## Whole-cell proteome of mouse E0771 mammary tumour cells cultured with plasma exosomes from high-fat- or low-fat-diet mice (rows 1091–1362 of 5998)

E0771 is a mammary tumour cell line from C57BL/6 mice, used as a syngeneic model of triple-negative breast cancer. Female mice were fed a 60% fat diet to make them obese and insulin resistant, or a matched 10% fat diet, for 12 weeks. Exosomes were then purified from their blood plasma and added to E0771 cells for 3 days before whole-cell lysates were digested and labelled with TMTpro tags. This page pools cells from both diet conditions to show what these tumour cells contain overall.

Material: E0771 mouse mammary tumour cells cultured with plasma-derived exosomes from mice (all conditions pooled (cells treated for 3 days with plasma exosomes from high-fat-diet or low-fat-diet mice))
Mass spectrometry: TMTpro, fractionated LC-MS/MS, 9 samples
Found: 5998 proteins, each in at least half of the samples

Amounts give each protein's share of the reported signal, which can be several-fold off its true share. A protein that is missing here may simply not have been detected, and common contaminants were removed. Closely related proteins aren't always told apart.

Sec23b – Protein transport protein Sec23B	0.02%
Rpl34 – Large ribosomal subunit protein eL34	0.02%
Ccdc86 – Coiled-coil domain-containing protein 86	0.02%
Rad21 – Double-strand-break repair protein rad21 homolog	0.02%
Usp8 – Ubiquitin carboxyl-terminal hydrolase 8	0.02%
Eif3g – Eukaryotic translation initiation factor 3 subunit G	0.02%
Rpl11 – Large ribosomal subunit protein uL5	0.02%
Lpp – Lipoma-preferred partner homolog	0.02%
Ecm1 – Extracellular matrix protein 1	0.02%
Capza1 – F-actin-capping protein subunit alpha-1	0.02%
Rfc1 – Replication factor C subunit 1	0.02%
Kif14 – Kinesin-like protein KIF14	0.02%
Rrp1b – Ribosomal RNA processing protein 1 homolog B	0.02%
Gcc2 – GRIP and coiled-coil domain-containing protein 2	0.02%
Dis3 – Exosome complex exonuclease RRP44	0.02%
Rai1 – Retinoic acid-induced protein 1	0.02%
Esyt2 – Extended synaptotagmin-2	0.02%
Slc25a13 – Electrogenic aspartate/glutamate antiporter SLC25A13, mitochondrial	0.02%
Hars1 – Histidine--tRNA ligase, cytoplasmic	0.02%
Sde2 – Splicing regulator SDE2	0.02%
Rtn4 – Reticulon-4	0.02%
Pcolce – Procollagen C-endopeptidase enhancer 1	0.02%
Rnps1 – RNA-binding protein with serine-rich domain 1	0.02%
Pc – Pyruvate carboxylase, mitochondrial	0.02%
Mrpl15 – Large ribosomal subunit protein uL15m	0.02%
Wdr70 – WD repeat-containing protein 70	0.02%
Mif – Macrophage migration inhibitory factor	0.02%
Nop10 – H/ACA ribonucleoprotein complex subunit 3	0.02%
Actr1a – Alpha-centractin	0.02%
Kpna2 – Importin subunit alpha-1	0.02%
Stoml2 – Stomatin-like protein 2, mitochondrial	0.02%
Eif2ak2 – Interferon-induced, double-stranded RNA-activated protein kinase	0.02%
Slc25a5 – ADP/ATP translocase 2	0.02%
Ap3d1 – AP-3 complex subunit delta-1	0.02%
Dnajc8 – DnaJ homolog subfamily C member 8	0.02%
Ik – Protein Red	0.02%
Nucks1 – Nuclear ubiquitous casein and cyclin-dependent kinase substrate 1	0.02%
Idh1 – Isocitrate dehydrogenase [NADP] cytoplasmic	0.02%
Tomm40 – Mitochondrial import receptor subunit TOM40 homolog	0.02%
Rif1 – Telomere-associated protein RIF1	0.02%
Luzp1 – Leucine zipper protein 1	0.02%
Alyref – THO complex subunit 4	0.02%
Pspc1 – Paraspeckle component 1	0.019%
Nxf1 – Nuclear RNA export factor 1	0.019%
Zpr1 – Zinc finger protein ZPR1	0.019%
Get3 – ATPase GET3	0.019%
Paf1 – RNA polymerase II-associated factor 1 homolog	0.019%
Adam28 – Disintegrin and metalloproteinase domain-containing protein 28	0.019%
Pfdn6 – Prefoldin subunit 6	0.019%
Hspa14 – Heat shock 70 kDa protein 14	0.019%
Nol6 – Nucleolar protein 6	0.019%
U2af2 – Splicing factor U2AF 65 kDa subunit	0.019%
Fam162a – Protein FAM162A	0.019%
Triobp – TRIO and F-actin-binding protein	0.019%
Nrdc – Nardilysin	0.019%
Gga2 – ADP-ribosylation factor-binding protein GGA2	0.019%
Pak1ip1 – p21-activated protein kinase-interacting protein 1	0.019%
Map6 – Microtubule-associated protein 6	0.019%
Elp1 – Elongator complex protein 1	0.019%
Nedd4 – E3 ubiquitin-protein ligase NEDD4	0.019%
Psma4 – Proteasome subunit alpha type-4	0.019%
Btf3 – Transcription factor BTF3	0.019%
Notch2 – Neurogenic locus notch homolog protein 2	0.019%
Baz1a – Bromodomain adjacent to zinc finger domain protein 1A	0.019%
Snx6 – Sorting nexin-6	0.019%
Gse1 – Genetic suppressor element 1	0.019%
Snx9 – Sorting nexin-9	0.019%
Cd63 – CD63 antigen	0.019%
Ube2k – Ubiquitin-conjugating enzyme E2 K	0.019%
Glod4 – Glyoxalase domain-containing protein 4	0.019%
Uchl3 – Ubiquitin carboxyl-terminal hydrolase isozyme L3	0.019%
Emb – Embigin	0.019%
M6pr – Cation-dependent mannose-6-phosphate receptor	0.019%
Agps – Alkyldihydroxyacetonephosphate synthase, peroxisomal	0.019%
Pold2 – DNA polymerase delta subunit 2	0.019%
Nup88 – Nuclear pore complex protein Nup88	0.019%
Col6a1 – Collagen alpha-1(VI) chain	0.019%
Dnm1l – Dynamin-1-like protein	0.019%
Prps1 – Ribose-phosphate pyrophosphokinase 1	0.019%
Clint1 – Clathrin interactor 1	0.019%
Aldh2 – Aldehyde dehydrogenase, mitochondrial	0.019%
Exoc1 – Exocyst complex component 1	0.019%
Ranbp10 – Ran-binding protein 10	0.019%
Atad2 – ATPase family AAA domain-containing protein 2	0.018%
Aplp2 – Amyloid beta precursor like protein 2	0.018%
Tpd52 – Tumor protein D52	0.018%
Dlst – Dihydrolipoyllysine-residue succinyltransferase component of 2-oxoglutarate dehydrogenase complex, mitochondrial	0.018%
Pbrm1 – Protein polybromo-1	0.018%
Phf23 – PHD finger protein 23	0.018%
Nudcd2 – NudC domain-containing protein 2	0.018%
Bzw2 – eIF5-mimic protein 1	0.018%
Mt2 – Metallothionein-2	0.018%
Atl3 – Atlastin-3	0.018%
Rpl37 – Large ribosomal subunit protein eL37	0.018%
Niban1 – Protein Niban 1	0.018%
Rab3gap1 – Rab3 GTPase-activating protein catalytic subunit	0.018%
Asph – Aspartyl/asparaginyl beta-hydroxylase	0.018%
Rab7a – Ras-related protein Rab-7a	0.018%
Pacs1 – Phosphofurin acidic cluster sorting protein 1	0.018%
Usp4 – Ubiquitin carboxyl-terminal hydrolase 4	0.018%
Ap2m1 – AP-2 complex subunit mu	0.018%
Raver1 – Ribonucleoprotein PTB-binding 1	0.018%
Xdh – Xanthine dehydrogenase/oxidase	0.018%
Txnrd1 – Thioredoxin reductase 1, cytoplasmic	0.018%
Hmmr – Hyaluronan mediated motility receptor	0.018%
Copg1 – Coatomer subunit gamma-1	0.018%
Ccdc137 – Coiled-coil domain-containing protein 137	0.018%
Pdcd5 – Programmed cell death protein 5	0.018%
Eif3f – Eukaryotic translation initiation factor 3 subunit F	0.018%
Hgs – Hepatocyte growth factor-regulated tyrosine kinase substrate	0.018%
Sec16a – Protein transport protein Sec16A	0.018%
Trim32 – E3 ubiquitin-protein ligase TRIM32	0.018%
Ripk3 – Receptor-interacting serine/threonine-protein kinase 3	0.018%
Jpt2 – Jupiter microtubule associated homolog 2	0.018%
Dnajc9 – DnaJ homolog subfamily C member 9	0.018%
Ccdc88a – Girdin	0.018%
FAM120A – Constitutive coactivator of PPAR-gamma-like protein 1	0.018%
Inf2 – Inverted formin-2	0.018%
Psme3ip1 – PSME3-interacting protein	0.018%
Lonp1 – Lon protease homolog, mitochondrial	0.018%
Kat7 – Histone acetyltransferase KAT7	0.018%
Cnn3 – Calponin-3	0.018%
Pfdn2 – Prefoldin subunit 2	0.018%
Gfpt1 – Glutamine--fructose-6-phosphate aminotransferase [isomerizing] 1	0.018%
Clip2 – CAP-Gly domain-containing linker protein 2	0.018%
Galnt7 – N-acetylgalactosaminyltransferase 7	0.018%
Zfp2 – Zinc finger protein ZFP2	0.018%
Tpm3 – Tropomyosin alpha-3 chain	0.018%
Ppp1r21 – Protein phosphatase 1 regulatory subunit 21	0.018%
Rbm27 – RNA-binding protein 27	0.018%
Acads – Short-chain specific acyl-CoA dehydrogenase, mitochondrial	0.018%
Apip – Methylthioribulose-1-phosphate dehydratase	0.018%
Ddx19a – ATP-dependent RNA helicase DDX19A	0.018%
Sdhaf4 – Succinate dehydrogenase assembly factor 4, mitochondrial	0.018%
Fam76a – Protein FAM76A	0.018%
Nnt – NAD(P) transhydrogenase, mitochondrial	0.018%
Golga3 – Golgin subfamily A member 3	0.018%
Gpt2 – Alanine aminotransferase 2	0.018%
Gclc – Glutamate--cysteine ligase catalytic subunit	0.018%
Ptrh2 – Peptidyl-tRNA hydrolase 2, mitochondrial	0.018%
Rabep1 – Rab GTPase-binding effector protein 1	0.018%
Ncor2 – Nuclear receptor corepressor 2	0.018%
Etf1 – Eukaryotic peptide chain release factor subunit 1	0.018%
S100a13 – Protein S100-A13	0.018%
Zc3h4 – Zinc finger CCCH domain-containing protein 4	0.018%
Pes1 – Pescadillo homolog	0.018%
Ehd2 – EH domain-containing protein 2	0.018%
Glo1 – Lactoylglutathione lyase	0.018%
Qtrt2 – Queuine tRNA-ribosyltransferase accessory subunit 2	0.018%
Tmod3 – Tropomodulin-3	0.018%
Pxn – Paxillin	0.018%
Plxnb2 – Plexin-B2	0.018%
Atp6v1b2 – V-type proton ATPase subunit B, brain isoform	0.018%
Scfd1 – Sec1 family domain-containing protein 1	0.017%
Dock7 – Dedicator of cytokinesis protein 7	0.017%
Hs1bp3 – HCLS1-binding protein 3	0.017%
H1-1 – Histone H1.1	0.017%
Bcar1 – Breast cancer anti-estrogen resistance protein 1	0.017%
Arfgap3 – ADP-ribosylation factor GTPase-activating protein 3	0.017%
Rbm17 – Splicing factor 45	0.017%
Clpx – ATP-dependent clpX-like chaperone, mitochondrial	0.017%
Zswim8 – Zinc finger SWIM domain-containing protein 8	0.017%
Tmed9 – Transmembrane emp24 domain-containing protein 9	0.017%
Dync1li1 – Cytoplasmic dynein 1 light intermediate chain 1	0.017%
Dcaf13 – DDB1- and CUL4-associated factor 13	0.017%
Acaa1a/Acaa1b – 3-ketoacyl-CoA thiolase A, peroxisomal	0.017%
Atxn2 – Ataxin-2	0.017%
Prmt5 – Protein arginine N-methyltransferase 5	0.017%
Cdc73 – Parafibromin	0.017%
Prkar2a – cAMP-dependent protein kinase type II-alpha regulatory subunit	0.017%
Espl1 – Separin	0.017%
Mcm10 – Protein MCM10 homolog	0.017%
Cdca2 – Cell division cycle-associated protein 2	0.017%
Ccdc9 – Coiled-coil domain-containing protein 9	0.017%
Trip12 – E3 ubiquitin-protein ligase TRIP12	0.017%
Txndc5 – Thioredoxin domain-containing protein 5	0.017%
Sugp1 – SURP and G-patch domain-containing protein 1	0.017%
Mrpl39 – Large ribosomal subunit protein mL39	0.017%
Med1 – Mediator of RNA polymerase II transcription subunit 1	0.017%
Dst – Dystonin	0.017%
Cox5a – Cytochrome c oxidase subunit 5A, mitochondrial	0.017%
Psmd14 – 26S proteasome non-ATPase regulatory subunit 14	0.017%
Naa10 – N-alpha-acetyltransferase 10	0.017%
Csnk2b – Casein kinase II subunit beta	0.017%
Eif3m – Eukaryotic translation initiation factor 3 subunit M	0.017%
Stk10 – Serine/threonine-protein kinase 10	0.017%
Kif2c – Kinesin-like protein KIF2C	0.017%
Itch – E3 ubiquitin-protein ligase Itchy	0.017%
Eif1ad – Probable RNA-binding protein EIF1AD	0.017%
Prpf38b – Pre-mRNA-splicing factor 38B	0.017%
Htatsf1 – 17S U2 SnRNP complex component HTATSF1	0.017%
Erbin – Erbin	0.017%
Akap8 – A-kinase anchor protein 8	0.017%
Ubqln1 – Ubiquilin-1	0.017%
Atp6v1c1 – V-type proton ATPase subunit C 1	0.017%
Srgap2 – SLIT-ROBO Rho GTPase-activating protein 2	0.017%
Tubb2b – Tubulin beta-2B chain	0.017%
Naa35 – N-alpha-acetyltransferase 35, NatC auxiliary subunit	0.017%
Faf2 – FAS-associated factor 2	0.017%
Pgam5 – Serine/threonine-protein phosphatase PGAM5, mitochondrial	0.017%
Rbm8a – RNA-binding protein 8A	0.017%
Ubr1 – E3 ubiquitin-protein ligase UBR1	0.017%
Spty2d1 – Protein SPT2 homolog	0.017%
Tmed10 – Transmembrane emp24 domain-containing protein 10	0.017%
Utp25 – U3 small nucleolar RNA-associated protein 25 homolog	0.017%
Lman1 – Protein ERGIC-53	0.017%
Arid1a – AT-rich interactive domain-containing protein 1A	0.017%
Adam17 – Disintegrin and metalloproteinase domain-containing protein 17	0.017%
Nudt5 – ADP-sugar pyrophosphatase	0.017%
Eps15l1 – Epidermal growth factor receptor substrate 15-like 1	0.017%
Rab14 – Ras-related protein Rab-14	0.016%
Bub1b – Mitotic checkpoint serine/threonine-protein kinase BUB1 beta	0.016%
Bcas2 – Pre-mRNA-splicing factor SPF27	0.016%
Pdha1 – Pyruvate dehydrogenase E1 component subunit alpha, somatic form, mitochondrial	0.016%
Kpna1 – Importin subunit alpha-5	0.016%
Coro1b – Coronin-1B	0.016%
Cdk12 – Cyclin-dependent kinase 12	0.016%
Agfg1 – Arf-GAP domain and FG repeat-containing protein 1	0.016%
Slu7 – Pre-mRNA-splicing factor SLU7	0.016%
Hnrnpab – Heterogeneous nuclear ribonucleoprotein A/B	0.016%
Acly – ATP-citrate synthase	0.016%
Psmd4 – 26S proteasome non-ATPase regulatory subunit 4	0.016%
Calcoco1 – Calcium-binding and coiled-coil domain-containing protein 1	0.016%
Man2a1 – Alpha-mannosidase 2	0.016%
Prkar1a – cAMP-dependent protein kinase type I-alpha regulatory subunit	0.016%
Rab6a – Ras-related protein Rab-6A	0.016%
Fxr1 – RNA-binding protein FXR1	0.016%
Arhgap5 – Rho GTPase-activating protein 5	0.016%
Gabarapl1 – Gamma-aminobutyric acid receptor-associated protein-like 1	0.016%
Ada – Adenosine deaminase	0.016%
Mycbp2 – E3 ubiquitin-protein ligase MYCBP2	0.016%
Nt5c2 – Cytosolic purine 5'-nucleotidase	0.016%
Poldip3 – Polymerase delta-interacting protein 3	0.016%
Cdc20 – Cell division cycle protein 20 homolog	0.016%
Arfgap2 – ADP-ribosylation factor GTPase-activating protein 2	0.016%
Mettl13 – eEF1A lysine and N-terminal methyltransferase	0.016%
Mrps35 – Small ribosomal subunit protein mS35	0.016%
Wdr62 – WD repeat-containing protein 62	0.016%
Zc3h15 – Zinc finger CCCH domain-containing protein 15	0.016%
Ranbp1 – Ran-specific GTPase-activating protein	0.016%
Adss2 – Adenylosuccinate synthetase isozyme 2	0.016%
Gtse1 – G2 and S phase-expressed protein 1	0.016%
Gid8 – Glucose-induced degradation protein 8 homolog	0.016%
Pdia5 – Protein disulfide-isomerase A5	0.016%
Lama5 – Laminin subunit alpha-5	0.016%
Hspa4l – Heat shock 70 kDa protein 4L	0.016%
Myo5a – Unconventional myosin-Va	0.016%
Cpsf6 – Cleavage and polyadenylation specificity factor subunit 6	0.016%
Eif2a – Eukaryotic translation initiation factor 2A	0.016%
Capg – Macrophage-capping protein	0.016%
Prc1 – Protein regulator of cytokinesis 1	0.016%
Etfa – Electron transfer flavoprotein subunit alpha, mitochondrial	0.016%
Hint1 – Adenosine 5'-monophosphoramidase HINT1	0.016%
Gtf3c1 – General transcription factor 3C polypeptide 1	0.016%
Ndufv1 – NADH dehydrogenase [ubiquinone] flavoprotein 1, mitochondrial	0.016%
Drg1 – Developmentally-regulated GTP-binding protein 1	0.016%
Letm1 – Mitochondrial proton/calcium exchanger protein	0.016%
Zfand6 – AN1-type zinc finger protein 6	0.016%
Wdr74 – WD repeat-containing protein 74	0.016%
Cox7a2 – Cytochrome c oxidase subunit 7A2, mitochondrial	0.016%
Napa – Alpha-soluble NSF attachment protein	0.016%
Mrpl1 – Large ribosomal subunit protein uL1m	0.016%
Mtpap – Poly(A) RNA polymerase, mitochondrial	0.016%
Mrpl50 – Large ribosomal subunit protein mL50	0.016%
Ube2f – NEDD8-conjugating enzyme UBE2F	0.016%
Ascc2 – Activating signal cointegrator 1 complex subunit 2	0.016%
Manf – Mesencephalic astrocyte-derived neurotrophic factor	0.016%
Txndc12 – Thioredoxin domain-containing protein 12	0.016%
Idh3g – Isocitrate dehydrogenase [NAD] subunit gamma 1, mitochondrial	0.016%
Noc4l – Nucleolar complex protein 4 homolog	0.016%
Edc4 – Enhancer of mRNA-decapping protein 4	0.016%
Pdlim2 – PDZ and LIM domain protein 2	0.015%